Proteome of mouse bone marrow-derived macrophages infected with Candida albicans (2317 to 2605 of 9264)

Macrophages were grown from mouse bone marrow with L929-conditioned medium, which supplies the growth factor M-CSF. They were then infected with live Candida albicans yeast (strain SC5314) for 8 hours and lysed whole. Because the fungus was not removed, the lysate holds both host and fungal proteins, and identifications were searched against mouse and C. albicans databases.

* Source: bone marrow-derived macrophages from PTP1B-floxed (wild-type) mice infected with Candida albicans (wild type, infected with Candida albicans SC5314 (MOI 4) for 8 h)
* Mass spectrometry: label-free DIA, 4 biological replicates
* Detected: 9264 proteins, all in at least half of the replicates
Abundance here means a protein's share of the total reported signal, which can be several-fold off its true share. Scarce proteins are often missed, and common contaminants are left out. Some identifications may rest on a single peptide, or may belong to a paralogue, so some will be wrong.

symbol,accession,description,matched_species,amount (ppm)
Dhx58,Q99J87,ATP-dependent RNA helicase DHX58,Mus musculus,43
FMP52,Q5AP65,"Protein FMP52, mitochondrial",Candida albicans,43
CCT6,A0A1D8PMN9,Chaperonin-containing T-complex subunit,Candida albicans,43
TIM50,Q59W44,Mitochondrial import inner membrane translocase subunit TIM50,Candida albicans,43
Crkl,P47941,Crk-like protein,Mus musculus,43
GAL1,Q59VY8,Galactokinase,Candida albicans,43
QNG1,G3X8U3,Queuosine 5'-phosphate N-glycosylase/hydrolase,Mus musculus,43
Galc,P54818,Galactocerebrosidase,Mus musculus,43
Mon2,Q80TL7,Protein MON2 homolog,Mus musculus,42
Sun2,Q8BJS4,SUN domain-containing protein 2,Mus musculus,42
APA2,A0A1D8PQ57,Bifunctional AP-4-A phosphorylase/ADP sulfurylase,Candida albicans,42
Q91V76,Q91V76,Ester hydrolase C11orf54 homolog,Mus musculus,42
Osbpl9,A2A8Z1,Oxysterol-binding protein-related protein 9,Mus musculus,42
Snx4,Q91YJ2,Sorting nexin-4,Mus musculus,42
Sgta,Q8BJU0,Small glutamine-rich tetratricopeptide repeat-containing protein alpha,Mus musculus,42
POB3,Q5ALL8,FACT complex subunit POB3,Candida albicans,42
RPT5,A0A1D8PMQ4,Proteasome regulatory particle base subunit,Candida albicans,42
Top2b,Q64511,DNA topoisomerase 2-beta,Mus musculus,42
Rela,Q04207,Transcription factor p65,Mus musculus,42
Ugdh,O70475,UDP-glucose 6-dehydrogenase,Mus musculus,42
Son,Q9QX47,Protein SON,Mus musculus,42
Sumo3,Q9Z172,Small ubiquitin-related modifier 3,Mus musculus,42
Gaa,P70699,Lysosomal alpha-glucosidase,Mus musculus,42
Rrm1,P07742,Ribonucleoside-diphosphate reductase large subunit,Mus musculus,42
Irf5,P56477,Interferon regulatory factor 5,Mus musculus,42
Clec12a,Q504P2,C-type lectin domain family 12 member A,Mus musculus,42
Ppp1cb,P62141,Serine/threonine-protein phosphatase PP1-beta catalytic subunit,Mus musculus,42
ETR1,A0A1D8PIW1,enoyl-[acyl-carrier-protein] reductase,Candida albicans,42
Lpp,Q8BFW7,Lipoma-preferred partner homolog,Mus musculus,42
GIS2,Q59YJ9,mRNA-binding translational activator,Candida albicans,42
Clasp2,Q8BRT1,CLIP-associating protein 2,Mus musculus,42
RIB5,A0A1D8PP67,Riboflavin synthase,Candida albicans,42
Klc4,Q9DBS5,Kinesin light chain 4,Mus musculus,42
Csnk2b,P67871,Casein kinase II subunit beta,Mus musculus,42
Larp4,Q8BWW4,La-related protein 4,Mus musculus,42
Exoc7,O35250,Exocyst complex component 7,Mus musculus,41
Xrn2,Q9DBR1,5'-3' exoribonuclease 2,Mus musculus,41
Afdn,Q9QZQ1,Afadin,Mus musculus,41
Syap1,Q9D5V6,Synapse-associated protein 1,Mus musculus,41
U2af1,Q9D883,Splicing factor U2AF 35 kDa subunit,Mus musculus,41
Naa50,Q6PGB6,N-alpha-acetyltransferase 50,Mus musculus,41
Sart3,Q9JLI8,"Spliceosome associated factor 3, U4/U6 recycling protein",Mus musculus,41
Rab22a,P35285,Ras-related protein Rab-22A,Mus musculus,41
Fubp3,A2AJ72,A2Far upstream element (FUSE) binding protein 3,Mus musculus,41
Pafah1b3,Q61205,Platelet-activating factor acetylhydrolase IB subunit alpha1,Mus musculus,41
Pdcd10,Q8VE70,Programmed cell death protein 10,Mus musculus,41
Ptgr3,Q8BGC4,Prostaglandin reductase-3,Mus musculus,41
Babam2,Q8K3W0,BRISC and BRCA1-A complex member 2,Mus musculus,41
Oxsr1,Q6P9R2,Serine/threonine-protein kinase OSR1,Mus musculus,41
Cybc1,Q3TYS2,Cytochrome b-245 chaperone 1,Mus musculus,41
Nfatc2,Q60591,"Nuclear factor of activated T-cells, cytoplasmic 2",Mus musculus,41
Tubb1,A2AQ07,Tubulin beta-1 chain,Mus musculus,41
GLC3,A0A1D8PQ59,"1,4-alpha-glucan-branching enzyme",Candida albicans,41
Acsl5,Q8JZR0,Long-chain-fatty-acid--CoA ligase 5,Mus musculus,41
YKT6,Q5AI79,Synaptobrevin homolog YKT6,Candida albicans,40
Stoml2,Q99JB2,"Stomatin-like protein 2, mitochondrial",Mus musculus,40
Tbc1d13,Q8R3D1,TBC1 domain family member 13,Mus musculus,40
Arih1,Q9Z1K5,E3 ubiquitin-protein ligase ARIH1,Mus musculus,40
NSP1,A0A1D8PGV7,FG-nucleoporin,Candida albicans,40
Fcho2,Q3UQN2,F-BAR domain only protein 2,Mus musculus,40
Tbk1,Q9WUN2,Serine/threonine-protein kinase TBK1,Mus musculus,40
Stx4,P70452,Syntaxin-4,Mus musculus,40
Lypla1,P97823,Acyl-protein thioesterase 1,Mus musculus,40
Cluh,Q5SW19,Clustered mitochondria protein homolog,Mus musculus,40
RFA1,Q5ACX4,Replication protein A subunit,Candida albicans,40
Gmppb,Q8BTZ7,Mannose-1-phosphate guanylyltransferase catalytic subunit beta,Mus musculus,40
Pds5a,Q6A026,Sister chromatid cohesion protein PDS5 homolog A,Mus musculus,40
TFS1,Q5A1M1,Tfs1p,Candida albicans,40
Pik3cg,Q9JHG7,"Phosphatidylinositol 4,5-bisphosphate 3-kinase catalytic subunit gamma isoform",Mus musculus,40
Sts,P50427,Steryl-sulfatase,Mus musculus,40
Dok1,P97465,Docking protein 1,Mus musculus,40
Uba3,Q8C878,NEDD8-activating enzyme E1 catalytic subunit,Mus musculus,40
Arf4,P61750,ADP-ribosylation factor 4,Mus musculus,40
Pxn,Q8VI36,Paxillin,Mus musculus,40
Gid8,Q9D7M1,Glucose-induced degradation protein 8 homolog,Mus musculus,40
Usp24,B1AY13,Ubiquitin carboxyl-terminal hydrolase 24,Mus musculus,40
Atg3,Q9CPX6,Ubiquitin-like-conjugating enzyme ATG3,Mus musculus,40
NUO1,A0A1D8PU10,Nuo1p,Candida albicans,40
Nfkb1,P25799,Nuclear factor NF-kappa-B p105 subunit,Mus musculus,40
Ppp6r3,Q922D4,Serine/threonine-protein phosphatase 6 regulatory subunit 3,Mus musculus,40
Prkaa1,Q5EG47,5'-AMP-activated protein kinase catalytic subunit alpha-1,Mus musculus,40
Aldh18a1,Q9Z110,Delta-1-pyrroline-5-carboxylate synthase,Mus musculus,40
Etfdh,Q921G7,"Electron transfer flavoprotein-ubiquinone oxidoreductase, mitochondrial",Mus musculus,40
Cdkl1,Q8CEQ0,Cyclin-dependent kinase-like 1,Mus musculus,40
Nup214,Q80U93,Nuclear pore complex protein Nup214,Mus musculus,40
Trex1,Q91XB0,Three-prime repair exonuclease 1,Mus musculus,40
orf19.2533.1,A0A1D8PRY9,Protein transport protein Sec61 subunit beta,Candida albicans,40
CHT2,P40953,Chitinase 2,Candida albicans,40
WBP1,A0A1D8PF22,Dolichyl-diphosphooligosaccharide--protein glycosyltransferase subunit WBP1,Candida albicans,40
Ogt,Q8CGY8,UDP-N-acetylglucosamine--peptide N-acetylglucosaminyltransferase 110 kDa subunit,Mus musculus,40
Ppp6c,Q9CQR6,Serine/threonine-protein phosphatase 6 catalytic subunit,Mus musculus,40
Cdc42bpb,Q7TT50,Serine/threonine-protein kinase MRCK beta,Mus musculus,40
URA5,A0A1D8PS11,orotate phosphoribosyltransferase,Candida albicans,40
WRS1,Q5A3P4,tryptophan--tRNA ligase,Candida albicans,40
Pdcl3,Q8BVF2,Phosducin-like protein 3,Mus musculus,39
Dnajc7,Q9QYI3,DnaJ homolog subfamily C member 7,Mus musculus,39
Ebp,P70245,"3-beta-hydroxysteroid-Delta(8),Delta(7)-isomerase",Mus musculus,39
Prpf31,Q8CCF0,U4/U6 small nuclear ribonucleoprotein Prp31,Mus musculus,39
Emb,P21995,Embigin,Mus musculus,39
Ubqln2,Q9QZM0,Ubiquilin-2,Mus musculus,39
Uba5,Q8VE47,Ubiquitin-like modifier-activating enzyme 5,Mus musculus,39
Dctn4,Q8CBY8,Dynactin subunit 4,Mus musculus,39
Prkaca,P05132,cAMP-dependent protein kinase catalytic subunit alpha,Mus musculus,39
AGC1,Q5AL11,Amino acid transporter,Candida albicans,39
ERG1,Q92206,Squalene epoxidase ERG1,Candida albicans,39
Hectd1,Q69ZR2,E3 ubiquitin-protein ligase HECTD1,Mus musculus,39
Pacc1,Q9D771,Proton-activated chloride channel,Mus musculus,39
Larp4b,Q6A0A2,La-related protein 4B,Mus musculus,39
Snap29,Q9ERB0,Synaptosomal-associated protein 29,Mus musculus,39
Mug1,P28665,Murinoglobulin-1,Mus musculus,39
Smpdl3a,P70158,Cyclic GMP-AMP phosphodiesterase SMPDL3A,Mus musculus,39
orf19.12222,A0A1D8PEH4,4Fe-4S ferredoxin-type domain-containing protein,Candida albicans,39
Camk1d,Q8BW96,Calcium/calmodulin-dependent protein kinase type 1D,Mus musculus,39
ARG1,A0A1D8PRR5,argininosuccinate synthase,Candida albicans,39
Tcerg1,Q8CGF7,Transcription elongation regulator 1,Mus musculus,39
Dmxl1,Q6PNC0,DmX-like protein 1,Mus musculus,39
Idh3g,P70404,"Isocitrate dehydrogenase [NAD] subunit gamma 1, mitochondrial",Mus musculus,39
Pdcd5,P56812,Programmed cell death protein 5,Mus musculus,39
ARG5:6,A0A1D8PEI6,Bifunctional acetylglutamate kinase/N-acetyl-gamma-glutamyl-phosphate reductase,Candida albicans,39
orf19.9697,A0A1D8PQF9,Probable electron transfer flavoprotein subunit alpha,Candida albicans,39
Nln,Q91YP2,"Neurolysin, mitochondrial",Mus musculus,39
SRV2,Q5A6P9,Adenylyl cyclase-associated protein,Candida albicans,39
Gsk3b,Q9WV60,Glycogen synthase kinase-3 beta,Mus musculus,39
Ndufa8,Q9DCJ5,NADH dehydrogenase [ubiquinone] 1 alpha subcomplex subunit 8,Mus musculus,39
Umps,P13439,Uridine 5'-monophosphate synthase,Mus musculus,39
Exoc3,Q6KAR6,Exocyst complex component 3,Mus musculus,39
Vma22,Q8VE99,Vacuolar ATPase assembly protein VMA22,Mus musculus,39
Eif4enif1,Q9EST3,Eukaryotic translation initiation factor 4E transporter,Mus musculus,39
Exoc8,Q6PGF7,Exocyst complex component 8,Mus musculus,39
Memo1,Q91VH6,Protein MEMO1,Mus musculus,39
Bak1,O08734,Bcl-2 homologous antagonist/killer,Mus musculus,39
Rnasel,Q05921,2-5A-dependent ribonuclease,Mus musculus,39
Cd72,P21855,B-cell differentiation antigen CD72,Mus musculus,39
Mms19,Q9D071,MMS19 nucleotide excision repair protein homolog,Mus musculus,39
SLA2,A0A1D8PRF5,Sla2p,Candida albicans,39
Pyhin1,Q8BV49,Pyrin and HIN domain-containing protein 1,Mus musculus,39
HTA1,Q59SU5,Histone H2A.1,Candida albicans,38
Lpcat2,Q8BYI6,Lysophosphatidylcholine acyltransferase 2,Mus musculus,38
Man2c1,Q91W89,Alpha-mannosidase 2C1,Mus musculus,38
Cdk18,Q04899,Cyclin-dependent kinase 18,Mus musculus,38
Rps27,Q6ZWU9,Small ribosomal subunit protein eS27,Mus musculus,38
Rab35,Q6PHN9,Ras-related protein Rab-35,Mus musculus,38
Arhgef6,Q8K4I3,Rho guanine nucleotide exchange factor 6,Mus musculus,38
Numb,Q9QZS3,Protein numb homolog,Mus musculus,38
Coro2a,Q8C0P5,Coronin-2A,Mus musculus,38
orf19.7269,A0A1D8PFY0,Polyamine acetyltransferase,Candida albicans,38
Nudt21,Q9CQF3,Cleavage and polyadenylation specificity factor subunit 5,Mus musculus,38
Q9CR34,Q9CR34,Uncharacterized protein C5orf52 homolog,Mus musculus,38
CRM1,A0A1D8PRR9,Exportin,Candida albicans,38
Cdc73,Q8JZM7,Parafibromin,Mus musculus,38
Nae1,Q8VBW6,NEDD8-activating enzyme E1 regulatory subunit,Mus musculus,38
Sfxn1,Q99JR1,Sideroflexin-1,Mus musculus,38
Dennd4b,Q3U1Y4,DENN domain-containing protein 4B,Mus musculus,38
Drg1,P32233,Developmentally-regulated GTP-binding protein 1,Mus musculus,38
ARG8,A0A1D8PM83,"Acetylornithine aminotransferase, mitochondrial",Candida albicans,38
Celf2,Q9Z0H4,CUGBP Elav-like family member 2,Mus musculus,38
TIF35,Q59ZV5,Eukaryotic translation initiation factor 3 subunit G,Candida albicans,38
Fis1,Q9CQ92,Mitochondrial fission 1 protein,Mus musculus,38
YCP4,A0A1D8PT03,NAD(P)H quinone oxidoreductase YCP4,Candida albicans,38
Hspa4l,P48722,Heat shock 70 kDa protein 4L,Mus musculus,38
GLO3,Q5A7M1,ADP-ribosylation factor GTPase-activating protein,Candida albicans,38
Adam17,Q9Z0F8,Disintegrin and metalloproteinase domain-containing protein 17,Mus musculus,38
Suclg2,Q9Z2I8,"Succinate--CoA ligase [GDP-forming] subunit beta, mitochondrial",Mus musculus,38
Eral1,Q9CZU4,"GTPase Era, mitochondrial",Mus musculus,38
LAP41,A0A1D8PJE0,Metalloaminopeptidase,Candida albicans,38
Mat2b,Q99LB6,Methionine adenosyltransferase 2 subunit beta,Mus musculus,38
Smarca4,Q3TKT4,SWI/SNF-related matrix-associated actin-dependent regulator of chromatin subfamily A member 4,Mus musculus,38
Dpm1,O70152,Dolichol-phosphate mannosyltransferase subunit 1,Mus musculus,38
Hgs,Q99LI8,Hepatocyte growth factor-regulated tyrosine kinase substrate,Mus musculus,38
Ccar2,Q8VDP4,Cell cycle and apoptosis regulator protein 2,Mus musculus,38
Polr2b,Q8CFI7,DNA-directed RNA polymerase II subunit RPB2,Mus musculus,38
Trim14,Q8BVW3,Tripartite motif-containing protein 14,Mus musculus,38
UAP1,A0A1D8PNG6,UDP-N-acetylglucosamine diphosphorylase,Candida albicans,38
Wdr7,Q920I9,WD repeat-containing protein 7,Mus musculus,38
Dnmt3a,O88508,DNA (cytosine-5)-methyltransferase 3A,Mus musculus,38
Htra2,Q9JIY5,"Serine protease HTRA2, mitochondrial",Mus musculus,38
Chchd3,Q9CRB9,MICOS complex subunit Mic19,Mus musculus,38
Lpcat3,Q91V01,Lysophospholipid acyltransferase 5,Mus musculus,38
Ppp1r12c,Q3UMT1,Protein phosphatase 1 regulatory subunit 12C,Mus musculus,38
Ube3a,O08759,Ubiquitin-protein ligase E3A,Mus musculus,38
Pstpip1,P97814,Proline-serine-threonine phosphatase-interacting protein 1,Mus musculus,37
Pgap1,Q3UUQ7,GPI inositol-deacylase,Mus musculus,37
Diaph2,O70566,Protein diaphanous homolog 2,Mus musculus,37
Srsf6,Q3TWW8,Serine/arginine-rich splicing factor 6,Mus musculus,37
Uqcrfs1,Q9CR68,"Cytochrome b-c1 complex subunit Rieske, mitochondrial",Mus musculus,37
Eif2ak2,Q03963,"Interferon-induced, double-stranded RNA-activated protein kinase",Mus musculus,37
Vti1b,O88384,Vesicle transport through interaction with t-SNAREs homolog 1B,Mus musculus,37
Pgrmc2,Q80UU9,Membrane-associated progesterone receptor component 2,Mus musculus,37
Ncln,Q8VCM8,BOS complex subunit NCLN,Mus musculus,37
SMT3,Q59W54,SUMO family protein,Candida albicans,37
VMA5,Q5A2U9,V-type proton ATPase subunit C,Candida albicans,37
ADH5,A0A1D8PS45,Adh5p,Candida albicans,37
Gatd1,Q8BFQ8,Glutamine amidotransferase-like class 1 domain-containing protein 1,Mus musculus,37
Mindy1,Q76LS9,Ubiquitin carboxyl-terminal hydrolase MINDY-1,Mus musculus,37
Erbin,Q80TH2,Erbin,Mus musculus,37
Ddi2,A2ADY9,Protein DDI1 homolog 2,Mus musculus,37
Ahcyl1,Q80SW1,S-adenosylhomocysteine hydrolase-like protein 1,Mus musculus,37
Fkbp3,Q62446,Peptidyl-prolyl cis-trans isomerase FKBP3,Mus musculus,37
Ppp1r9b,Q6R891,Neurabin-2,Mus musculus,37
Itpr2,Q9Z329,"Inositol 1,4,5-trisphosphate-gated calcium channel ITPR2",Mus musculus,37
Rplp1,P47955,Large ribosomal subunit protein P1,Mus musculus,37
GET3,P0CB54,ATPase GET3,Candida albicans,37
LEU2,A0A1D8PQK5,3-isopropylmalate dehydrogenase,Candida albicans,37
Ufm1,P61961,Ubiquitin-fold modifier 1,Mus musculus,37
Rab3gap1,Q80UJ7,Rab3 GTPase-activating protein catalytic subunit,Mus musculus,37
Pik3r4,Q8VD65,Phosphoinositide 3-kinase regulatory subunit 4,Mus musculus,37
DNM1,A0A1D8PKC9,Dynamin-related GTPase,Candida albicans,37
Tes,P47226,Testin,Mus musculus,37
Atxn10,P28658,Ataxin-10,Mus musculus,37
ATP17,A0A1D8PRM5,F1F0 ATP synthase subunit f,Candida albicans,37
ADE4,A0A1D8PE37,Amidophosphoribosyltransferase,Candida albicans,37
Crat,P47934,Carnitine O-acetyltransferase,Mus musculus,37
RBT5,Q59UT4,GPI-anchored hemophore RBT5,Candida albicans,37
Sh3glb2,Q8R3V5,Endophilin-B2,Mus musculus,37
Rbm8a,Q9CWZ3,RNA-binding protein 8A,Mus musculus,37
PRO2,Q5ADR2,glutamate-5-semialdehyde dehydrogenase,Candida albicans,37
Elp1,Q7TT37,Elongator complex protein 1,Mus musculus,37
Sar1a,P36536,Small COPII coat GTPase SAR1A,Mus musculus,37
Mesd,Q9ERE7,LRP chaperone MESD,Mus musculus,37
orf19.10339,Q5A222,NADH-ubiquinone oxidoreductase,Candida albicans,37
Srsf10,Q9R0U0,Serine/arginine-rich splicing factor 10,Mus musculus,37
Ist1,Q9CX00,IST1 homolog,Mus musculus,37
Cog1,Q9Z160,Conserved oligomeric Golgi complex subunit 1,Mus musculus,37
orf19.5917.5,A0A1D8PK11,RNA-binding protein,Candida albicans,36
SSO2,Q59YF0,Protein transport protein SSO2,Candida albicans,36
Epb41,P48193,Protein 4.1,Mus musculus,36
Aak1,Q3UHJ0,AP2-associated protein kinase 1,Mus musculus,36
Ivd,Q9JHI5,"Isovaleryl-CoA dehydrogenase, mitochondrial",Mus musculus,36
Abraxas2,Q3TCJ1,BRISC complex subunit Abraxas 2,Mus musculus,36
orf19.10934,Q5A4L1,SAP domain-containing protein,Candida albicans,36
Zmpste24,Q80W54,CAAX prenyl protease 1 homolog,Mus musculus,36
Scyl1,Q9EQC5,N-terminal kinase-like protein,Mus musculus,36
Cops6,O88545,COP9 signalosome complex subunit 6,Mus musculus,36
Cisd2,Q9CQB5,CDGSH iron-sulfur domain-containing protein 2,Mus musculus,36
VAC8,Q59MN0,Vacuolar protein 8,Candida albicans,36
Ralb,Q9JIW9,Ras-related protein Ral-B,Mus musculus,36
Vcpip1,Q8CDG3,Deubiquitinating protein VCPIP1,Mus musculus,36
RNR21,Q5A0L0,Ribonucleotide-diphosphate reductase subunit,Candida albicans,36
Flot1,O08917,Flotillin-1,Mus musculus,36
ACB1,A0A1D8PQN3,Long-chain fatty acid transporter,Candida albicans,36
DRG1,Q5A779,GTP-binding protein,Candida albicans,36
Tmed5,Q9CXE7,Transmembrane emp24 domain-containing protein 5,Mus musculus,36
BMT1,Q5ADQ9,Beta-mannosyltransferase 1,Candida albicans,36
Acss2,Q9QXG4,"Acetyl-coenzyme A synthetase, cytoplasmic",Mus musculus,36
Rabep1,O35551,Rab GTPase-binding effector protein 1,Mus musculus,36
Rab4b,Q91ZR1,Ras-related protein Rab-4B,Mus musculus,36
orf19.13063,A0A1D8PQ45,Vacuolar protein sorting-associated protein 45,Candida albicans,36
Gclc,P97494,Glutamate--cysteine ligase catalytic subunit,Mus musculus,36
IRC22-1,Q59YF4,Increased recombination centers protein 22-1,Candida albicans,36
Ddx24,Q9ESV0,ATP-dependent RNA helicase DDX24,Mus musculus,36
Hmga2,P52927,High mobility group protein HMGI-C,Mus musculus,36
Itpa,Q9D892,Inosine triphosphate pyrophosphatase,Mus musculus,36
Ap2s1,P62743,AP-2 complex subunit sigma,Mus musculus,36
Ndufb10,Q9DCS9,NADH dehydrogenase [ubiquinone] 1 beta subcomplex subunit 10,Mus musculus,36
Smap2,Q7TN29,Stromal membrane-associated protein 2,Mus musculus,36
Slc6a6,O35316,Sodium- and chloride-dependent taurine transporter,Mus musculus,36
GUK1,A0A1D8PNS0,guanylate kinase,Candida albicans,36
Cpd,O89001,Carboxypeptidase D,Mus musculus,36
Srpra,Q9DBG7,Signal recognition particle receptor subunit alpha,Mus musculus,36
OST1,A0A1D8PK87,Dolichyl-diphosphooligosaccharide--protein glycosyltransferase subunit 1,Candida albicans,36
Vta1,Q9CR26,Vacuolar protein sorting-associated protein VTA1 homolog,Mus musculus,36
Dcps,Q9DAR7,m7GpppX diphosphatase,Mus musculus,36
Ube4b,Q9ES00,Ubiquitin conjugation factor E4 B,Mus musculus,36
Gbf1,Q6DFZ1,Golgi-specific brefeldin A-resistance guanine nucleotide exchange factor 1,Mus musculus,36
Tsg101,Q61187,Tumor susceptibility gene 101 protein,Mus musculus,35
Mcts1,Q9DB27,Malignant T-cell-amplified sequence 1,Mus musculus,35
Plod3,Q9R0E1,Multifunctional procollagen lysine hydroxylase and glycosyltransferase LH3,Mus musculus,35
orf19.11873,A0A1D8PSI3,WD_REPEATS_REGION domain-containing protein,Candida albicans,35
HMG1,A0A1D8PD39,3-hydroxy-3-methylglutaryl-coenzyme A reductase 1,Candida albicans,35
Cnpy4,Q8BQ47,Protein canopy homolog 4,Mus musculus,35
CMD1,A0A1D8PMF8,Calmodulin,Candida albicans,35
Metap1,Q8BP48,Methionine aminopeptidase 1,Mus musculus,35
Dck,P43346,Deoxycytidine kinase,Mus musculus,35
PUP3,A0A1D8PRB6,Proteasome core particle subunit beta 3,Candida albicans,35
Mcl1,P97287,Induced myeloid leukemia cell differentiation protein Mcl-1 homolog,Mus musculus,35
Pik3c2a,Q61194,Phosphatidylinositol 4-phosphate 3-kinase C2 domain-containing subunit alpha,Mus musculus,35
Tep1,P97499,Telomerase protein component 1,Mus musculus,35
orf19.9055,Q5ALU6,Uncharacterized protein,Candida albicans,35
Pds5b,Q4VA53,Sister chromatid cohesion protein PDS5 homolog B,Mus musculus,35
orf19.10447,A0A1D8PCQ3,Eukaryotic translation initiation factor 2A,Candida albicans,35
Vps51,Q3UVL4,Vacuolar protein sorting-associated protein 51 homolog,Mus musculus,35
Rbm47,Q91WT8,RNA-binding protein 47,Mus musculus,35
EMP24,Q59V63,Emp24p,Candida albicans,35
Sel1l,Q9Z2G6,Protein sel-1 homolog 1,Mus musculus,35
Tmem109,Q3UBX0,Voltage-gated monoatomic cation channel TMEM109,Mus musculus,35
orf19.10471,A0A1D8PCU5,Uncharacterized protein,Candida albicans,35
BDF1,Q5A4W8,Bromodomain-containing factor 1,Candida albicans,35
Pmpcb,Q9CXT8,Mitochondrial-processing peptidase subunit beta,Mus musculus,35
Rpa1,Q8VEE4,Replication protein A 70 kDa DNA-binding subunit,Mus musculus,35